Bos taurus Uncharacterized protein (SEPT9)

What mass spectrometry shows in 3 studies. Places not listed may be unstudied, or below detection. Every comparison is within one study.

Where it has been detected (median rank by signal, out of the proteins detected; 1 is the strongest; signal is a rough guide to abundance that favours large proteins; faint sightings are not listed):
  anterior pituitary — no. 790 of 3800 (1 study)
  testis — no. 950 of 4400 (1 study)
  cumulus cells — no. 1400 of 2100 (1 study)